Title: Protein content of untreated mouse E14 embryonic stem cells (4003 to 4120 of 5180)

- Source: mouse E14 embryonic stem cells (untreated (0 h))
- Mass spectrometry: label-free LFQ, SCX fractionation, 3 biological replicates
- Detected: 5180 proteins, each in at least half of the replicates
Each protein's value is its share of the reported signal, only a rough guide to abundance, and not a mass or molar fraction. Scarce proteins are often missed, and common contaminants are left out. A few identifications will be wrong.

{"rank": 4003, "gene": "Rptor", "accession": "Q8K4Q0", "protein name": "Regulatory-associated protein of mTOR", "abundance (ppm)": 6.1}
{"rank": 4004, "gene": "Tm9sf3", "accession": "Q9ET30", "protein name": "Transmembrane 9 superfamily member 3", "abundance (ppm)": 6.1}
{"rank": 4005, "gene": "Cdca3", "accession": "Q99M54", "protein name": "Cell division cycle-associated protein 3", "abundance (ppm)": 6.1}
{"rank": 4006, "gene": "Usp16", "accession": "Q99LG0", "protein name": "Ubiquitin carboxyl-terminal hydrolase 16", "abundance (ppm)": 6.1}
{"rank": 4007, "gene": "Cyria", "accession": "Q8BHZ0", "protein name": "CYFIP-related Rac1 interactor A", "abundance (ppm)": 6}
{"rank": 4008, "gene": "Tab3", "accession": "Q571K4", "protein name": "TGF-beta-activated kinase 1 and MAP3K7-binding protein 3", "abundance (ppm)": 6}
{"rank": 4009, "gene": "Usp45", "accession": "Q8K387", "protein name": "Ubiquitin carboxyl-terminal hydrolase 45", "abundance (ppm)": 6}
{"rank": 4010, "gene": "Q6PIU9", "accession": "Q6PIU9", "protein name": "Uncharacterized protein FLJ45252 homolog", "abundance (ppm)": 6}
{"rank": 4011, "gene": "Ctc1", "accession": "Q5SUQ9", "protein name": "CST complex subunit CTC1", "abundance (ppm)": 6}
{"rank": 4012, "gene": "Fbxo28", "accession": "Q8BIG4", "protein name": "F-box only protein 28", "abundance (ppm)": 6}
{"rank": 4013, "gene": "Fmnl3", "accession": "Q6ZPF4", "protein name": "Formin-like protein 3", "abundance (ppm)": 6}
{"rank": 4014, "gene": "Dmrt1", "accession": "Q9QZ59", "protein name": "Doublesex- and mab-3-related transcription factor 1", "abundance (ppm)": 6}
{"rank": 4015, "gene": "Fhl3", "accession": "Q9R059", "protein name": "Four and a half LIM domains protein 3", "abundance (ppm)": 6}
{"rank": 4016, "gene": "Esyt2", "accession": "Q3TZZ7", "protein name": "Extended synaptotagmin-2", "abundance (ppm)": 6}
{"rank": 4017, "gene": "Nadk2", "accession": "Q8C5H8", "protein name": "NAD kinase 2, mitochondrial", "abundance (ppm)": 6}
{"rank": 4018, "gene": "Mea1", "accession": "Q64327", "protein name": "Male-enhanced antigen 1", "abundance (ppm)": 6}
{"rank": 4019, "gene": "Pms2", "accession": "P54279", "protein name": "Mismatch repair endonuclease PMS2", "abundance (ppm)": 5.9}
{"rank": 4020, "gene": "Rragb/Rraga", "accession": "Q6NTA4", "protein name": "Ras-related GTP-binding protein B", "abundance (ppm)": 5.9}
{"rank": 4021, "gene": "Bcl10", "accession": "Q9Z0H7", "protein name": "B-cell lymphoma/leukemia 10", "abundance (ppm)": 5.9}
{"rank": 4022, "gene": "Hddc2", "accession": "Q3SXD3", "protein name": "5'-deoxynucleotidase HDDC2", "abundance (ppm)": 5.9}
{"rank": 4023, "gene": "Fads1", "accession": "Q920L1", "protein name": "Acyl-CoA (8-3)-desaturase", "abundance (ppm)": 5.9}
{"rank": 4024, "gene": "Tacc2", "accession": "Q9JJG0", "protein name": "Transforming acidic coiled-coil-containing protein 2", "abundance (ppm)": 5.9}
{"rank": 4025, "gene": "Spp1", "accession": "P10923", "protein name": "Osteopontin", "abundance (ppm)": 5.9}
{"rank": 4026, "gene": "Ice2", "accession": "Q3UZ18", "protein name": "Little elongation complex subunit 2", "abundance (ppm)": 5.9}
{"rank": 4027, "gene": "L2hgdh", "accession": "Q91YP0", "protein name": "L-2-hydroxyglutarate dehydrogenase, mitochondrial", "abundance (ppm)": 5.9}
{"rank": 4028, "gene": "Ubxn6", "accession": "Q99PL6", "protein name": "UBX domain-containing protein 6", "abundance (ppm)": 5.9}
{"rank": 4029, "gene": "Cactin", "accession": "Q9CS00", "protein name": "Splicing factor Cactin", "abundance (ppm)": 5.9}
{"rank": 4030, "gene": "Mrpl33", "accession": "Q9CQP0", "protein name": "Large ribosomal subunit protein bL33m", "abundance (ppm)": 5.9}
{"rank": 4031, "gene": "Chuk", "accession": "Q60680", "protein name": "Inhibitor of nuclear factor kappa-B kinase subunit alpha", "abundance (ppm)": 5.9}
{"rank": 4032, "gene": "Blvrb", "accession": "Q923D2", "protein name": "Flavin reductase (NADPH)", "abundance (ppm)": 5.9}
{"rank": 4033, "gene": "Smg5", "accession": "Q6ZPY2", "protein name": "Nonsense-mediated mRNA decay factor SMG5", "abundance (ppm)": 5.9}
{"rank": 4034, "gene": "Nek7", "accession": "Q9ES74", "protein name": "Serine/threonine-protein kinase Nek7", "abundance (ppm)": 5.9}
{"rank": 4035, "gene": "Mcrip1", "accession": "Q3UGS4", "protein name": "Mapk-regulated corepressor-interacting protein 1", "abundance (ppm)": 5.9}
{"rank": 4036, "gene": "Hook2", "accession": "Q7TMK6", "protein name": "Protein Hook homolog 2", "abundance (ppm)": 5.9}
{"rank": 4037, "gene": "Mettl5", "accession": "Q8K1A0", "protein name": "rRNA N(6)-adenosine-methyltransferase METTL5", "abundance (ppm)": 5.9}
{"rank": 4038, "gene": "Specc1l", "accession": "Q2KN98", "protein name": "Cytospin-A", "abundance (ppm)": 5.9}
{"rank": 4039, "gene": "Mcph1", "accession": "Q7TT79", "protein name": "Microcephalin", "abundance (ppm)": 5.9}
{"rank": 4040, "gene": "Ncoa4", "accession": "Q5U4H9", "protein name": "Nuclear receptor coactivator 4", "abundance (ppm)": 5.9}
{"rank": 4041, "gene": "Pomt1", "accession": "Q8R2R1", "protein name": "Protein O-mannosyl-transferase 1", "abundance (ppm)": 5.9}
{"rank": 4042, "gene": "Sf3b5", "accession": "Q923D4", "protein name": "Splicing factor 3B subunit 5", "abundance (ppm)": 5.9}
{"rank": 4043, "gene": "Etv5", "accession": "Q9CXC9", "protein name": "ETS translocation variant 5", "abundance (ppm)": 5.9}
{"rank": 4044, "gene": "Triobp", "accession": "Q99KW3", "protein name": "TRIO and F-actin-binding protein", "abundance (ppm)": 5.9}
{"rank": 4045, "gene": "Wdr62", "accession": "Q3U3T8", "protein name": "WD repeat-containing protein 62", "abundance (ppm)": 5.8}
{"rank": 4046, "gene": "Fahd1", "accession": "Q8R0F8", "protein name": "Oxaloacetate tautomerase FAHD1, mitochondrial", "abundance (ppm)": 5.8}
{"rank": 4047, "gene": "Tagln", "accession": "P37804", "protein name": "Transgelin", "abundance (ppm)": 5.8}
{"rank": 4048, "gene": "Yeats4", "accession": "Q9CR11", "protein name": "YEATS domain-containing protein 4", "abundance (ppm)": 5.8}
{"rank": 4049, "gene": "Gga1", "accession": "Q8R0H9", "protein name": "ADP-ribosylation factor-binding protein GGA1", "abundance (ppm)": 5.8}
{"rank": 4050, "gene": "Fhip2a", "accession": "Q8CDM8", "protein name": "FHF complex subunit HOOK interacting protein 2A", "abundance (ppm)": 5.8}
{"rank": 4051, "gene": "Tent4b", "accession": "Q68ED3", "protein name": "Terminal nucleotidyltransferase 4B", "abundance (ppm)": 5.8}
{"rank": 4052, "gene": "Trappc5", "accession": "Q9CQA1", "protein name": "Trafficking protein particle complex subunit 5", "abundance (ppm)": 5.8}
{"rank": 4053, "gene": "Fryl", "accession": "F8VQ05", "protein name": "FRY like transcription coactivator", "abundance (ppm)": 5.8}
{"rank": 4054, "gene": "Trappc12", "accession": "Q8K2L8", "protein name": "Trafficking protein particle complex subunit 12", "abundance (ppm)": 5.8}
{"rank": 4055, "gene": "Tusc3", "accession": "Q8BTV1", "protein name": "Dolichyl-diphosphooligosaccharide--protein glycosyltransferase subunit TUSC3", "abundance (ppm)": 5.8}
{"rank": 4056, "gene": "Senp1", "accession": "P59110", "protein name": "Sentrin-specific protease 1", "abundance (ppm)": 5.8}
{"rank": 4057, "gene": "Cgnl1", "accession": "Q6AW69", "protein name": "Cingulin-like protein 1", "abundance (ppm)": 5.8}
{"rank": 4058, "gene": "Syk", "accession": "P48025", "protein name": "Tyrosine-protein kinase SYK", "abundance (ppm)": 5.8}
{"rank": 4059, "gene": "Ccdc43", "accession": "Q9CR29", "protein name": "Coiled-coil domain-containing protein 43", "abundance (ppm)": 5.8}
{"rank": 4060, "gene": "Snx9", "accession": "Q91VH2", "protein name": "Sorting nexin-9", "abundance (ppm)": 5.8}
{"rank": 4061, "gene": "Taf1b", "accession": "P97358", "protein name": "TATA box-binding protein-associated factor RNA polymerase I subunit B", "abundance (ppm)": 5.8}
{"rank": 4062, "gene": "Fastkd5", "accession": "Q7TMV3", "protein name": "FAST kinase domain-containing protein 5, mitochondrial", "abundance (ppm)": 5.8}
{"rank": 4063, "gene": "Vps50", "accession": "Q8CI71", "protein name": "Syndetin", "abundance (ppm)": 5.8}
{"rank": 4064, "gene": "Alkbh7", "accession": "Q9D6Z0", "protein name": "Alpha-ketoglutarate-dependent dioxygenase alkB homolog 7, mitochondrial", "abundance (ppm)": 5.7}
{"rank": 4065, "gene": "Epb41l5", "accession": "Q8BGS1", "protein name": "Band 4.1-like protein 5", "abundance (ppm)": 5.7}
{"rank": 4066, "gene": "Bard1", "accession": "O70445", "protein name": "BRCA1-associated RING domain protein 1", "abundance (ppm)": 5.7}
{"rank": 4067, "gene": "Nabp1", "accession": "Q8BGW5", "protein name": "SOSS complex subunit B2", "abundance (ppm)": 5.7}
{"rank": 4068, "gene": "Rad17", "accession": "Q6NXW6", "protein name": "Cell cycle checkpoint protein RAD17", "abundance (ppm)": 5.7}
{"rank": 4069, "gene": "Cnpy4", "accession": "Q8BQ47", "protein name": "Protein canopy homolog 4", "abundance (ppm)": 5.7}
{"rank": 4070, "gene": "Cul7", "accession": "Q8VE73", "protein name": "Cullin-7", "abundance (ppm)": 5.7}
{"rank": 4071, "gene": "Wdr89", "accession": "Q9D0R9", "protein name": "WD repeat-containing protein 89", "abundance (ppm)": 5.7}
{"rank": 4072, "gene": "Lrba", "accession": "Q9ESE1", "protein name": "Lipopolysaccharide-responsive and beige-like anchor protein", "abundance (ppm)": 5.7}
{"rank": 4073, "gene": "Cbs", "accession": "Q91WT9", "protein name": "Cystathionine beta-synthase", "abundance (ppm)": 5.7}
{"rank": 4074, "gene": "Pfkm", "accession": "P47857", "protein name": "ATP-dependent 6-phosphofructokinase, muscle type", "abundance (ppm)": 5.7}
{"rank": 4075, "gene": "Smtn", "accession": "Q921U8", "protein name": "Smoothelin", "abundance (ppm)": 5.7}
{"rank": 4076, "gene": "S100pbp", "accession": "Q9D5K4", "protein name": "S100P-binding protein", "abundance (ppm)": 5.7}
{"rank": 4077, "gene": "Aldh3a2", "accession": "P47740", "protein name": "Aldehyde dehydrogenase family 3 member A2", "abundance (ppm)": 5.7}
{"rank": 4078, "gene": "Cdc37l1", "accession": "Q9CZP7", "protein name": "Hsp90 co-chaperone Cdc37-like 1", "abundance (ppm)": 5.7}
{"rank": 4079, "gene": "Purb", "accession": "O35295", "protein name": "Transcriptional regulator protein Pur-beta", "abundance (ppm)": 5.7}
{"rank": 4080, "gene": "Pstk", "accession": "Q8BP74", "protein name": "L-seryl-tRNA(Sec) kinase", "abundance (ppm)": 5.7}
{"rank": 4081, "gene": "Polr3c", "accession": "Q9D483", "protein name": "DNA-directed RNA polymerase III subunit RPC3", "abundance (ppm)": 5.7}
{"rank": 4082, "gene": "Aptx", "accession": "Q7TQC5", "protein name": "Aprataxin", "abundance (ppm)": 5.7}
{"rank": 4083, "gene": "Gabpb2", "accession": "P81069", "protein name": "GA-binding protein subunit beta-2", "abundance (ppm)": 5.6}
{"rank": 4084, "gene": "Fn3krp", "accession": "Q8K274", "protein name": "Ketosamine-3-kinase", "abundance (ppm)": 5.6}
{"rank": 4085, "gene": "Cul4a", "accession": "Q3TCH7", "protein name": "Cullin-4A", "abundance (ppm)": 5.6}
{"rank": 4086, "gene": "Tcf7l1", "accession": "Q9Z1J1", "protein name": "Transcription factor 7-like 1", "abundance (ppm)": 5.6}
{"rank": 4087, "gene": "Wdr44", "accession": "Q6NVE8", "protein name": "WD repeat-containing protein 44", "abundance (ppm)": 5.6}
{"rank": 4088, "gene": "Myo9b", "accession": "Q9QY06", "protein name": "Unconventional myosin-IXb", "abundance (ppm)": 5.6}
{"rank": 4089, "gene": "Lpcat3", "accession": "Q91V01", "protein name": "Lysophospholipid acyltransferase 5", "abundance (ppm)": 5.6}
{"rank": 4090, "gene": "Fam111a", "accession": "Q9D2L9", "protein name": "Serine protease FAM111A", "abundance (ppm)": 5.6}
{"rank": 4091, "gene": "Znf143", "accession": "O70230", "protein name": "Zinc finger protein 143", "abundance (ppm)": 5.6}
{"rank": 4092, "gene": "Bin2", "accession": "D3Z6Q9", "protein name": "Bridging integrator 2", "abundance (ppm)": 5.6}
{"rank": 4093, "gene": "Kdm1b", "accession": "Q8CIG3", "protein name": "Lysine-specific histone demethylase 1B", "abundance (ppm)": 5.6}
{"rank": 4094, "gene": "Abr", "accession": "Q5SSL4", "protein name": "Active breakpoint cluster region-related protein", "abundance (ppm)": 5.6}
{"rank": 4095, "gene": "Trappc6b", "accession": "Q9D289", "protein name": "Trafficking protein particle complex subunit 6B", "abundance (ppm)": 5.6}
{"rank": 4096, "gene": "Esrp1", "accession": "Q3US41", "protein name": "Epithelial splicing regulatory protein 1", "abundance (ppm)": 5.6}
{"rank": 4097, "gene": "Cttnbp2nl", "accession": "Q99LJ0", "protein name": "CTTNBP2 N-terminal-like protein", "abundance (ppm)": 5.6}
{"rank": 4098, "gene": "Nedd1", "accession": "P33215", "protein name": "Protein NEDD1", "abundance (ppm)": 5.6}
{"rank": 4099, "gene": "Mterf3", "accession": "Q8R3J4", "protein name": "Transcription termination factor 3, mitochondrial", "abundance (ppm)": 5.6}
{"rank": 4100, "gene": "Lysmd2", "accession": "Q9D7V2", "protein name": "LysM and putative peptidoglycan-binding domain-containing protein 2", "abundance (ppm)": 5.5}
{"rank": 4101, "gene": "Stx8", "accession": "O88983", "protein name": "Syntaxin-8", "abundance (ppm)": 5.5}
{"rank": 4102, "gene": "Sco1", "accession": "Q5SUC9", "protein name": "Protein SCO1 homolog, mitochondrial", "abundance (ppm)": 5.5}
{"rank": 4103, "gene": "Ldb1", "accession": "P70662", "protein name": "LIM domain-binding protein 1", "abundance (ppm)": 5.5}
{"rank": 4104, "gene": "Vps4a", "accession": "Q8VEJ9", "protein name": "Vacuolar protein sorting-associated protein 4A", "abundance (ppm)": 5.5}
{"rank": 4105, "gene": "Cog6", "accession": "Q8R3I3", "protein name": "Conserved oligomeric Golgi complex subunit 6", "abundance (ppm)": 5.5}
{"rank": 4106, "gene": "Rufy1", "accession": "Q8BIJ7", "protein name": "RUN and FYVE domain-containing protein 1", "abundance (ppm)": 5.5}
{"rank": 4107, "gene": "Cnnm2", "accession": "Q3TWN3", "protein name": "Metal transporter CNNM2", "abundance (ppm)": 5.5}
{"rank": 4108, "gene": "Recql", "accession": "Q9Z129", "protein name": "ATP-dependent DNA helicase Q1", "abundance (ppm)": 5.5}
{"rank": 4109, "gene": "Znhit3", "accession": "Q9CQK1", "protein name": "Zinc finger HIT domain-containing protein 3", "abundance (ppm)": 5.5}
{"rank": 4110, "gene": "Cbx2", "accession": "P30658", "protein name": "Chromobox protein homolog 2", "abundance (ppm)": 5.5}
{"rank": 4111, "gene": "Setd2", "accession": "E9Q5F9", "protein name": "Histone-lysine N-methyltransferase SETD2", "abundance (ppm)": 5.5}
{"rank": 4112, "gene": "Abcb7", "accession": "Q61102", "protein name": "Iron-sulfur clusters transporter ABCB7, mitochondrial", "abundance (ppm)": 5.5}
{"rank": 4113, "gene": "Nol12", "accession": "Q8BG17", "protein name": "Nucleolar protein 12", "abundance (ppm)": 5.4}
{"rank": 4114, "gene": "Atg5", "accession": "Q99J83", "protein name": "Autophagy protein 5", "abundance (ppm)": 5.4}
{"rank": 4115, "gene": "Atf7ip2", "accession": "Q3UL97", "protein name": "Activating transcription factor 7-interacting protein 2", "abundance (ppm)": 5.4}
{"rank": 4116, "gene": "Bcor", "accession": "Q8CGN4", "protein name": "BCL-6 corepressor", "abundance (ppm)": 5.4}
{"rank": 4117, "gene": "Pgam5", "accession": "Q8BX10", "protein name": "Serine/threonine-protein phosphatase PGAM5, mitochondrial", "abundance (ppm)": 5.4}
{"rank": 4118, "gene": "Cald1", "accession": "E9QA15", "protein name": "Caldesmon 1", "abundance (ppm)": 5.4}
{"rank": 4119, "gene": "Rbsn", "accession": "Q80Y56", "protein name": "Rabenosyn-5", "abundance (ppm)": 5.4}
{"rank": 4120, "gene": "Trappc4", "accession": "Q9ES56", "protein name": "Trafficking protein particle complex subunit 4", "abundance (ppm)": 5.4}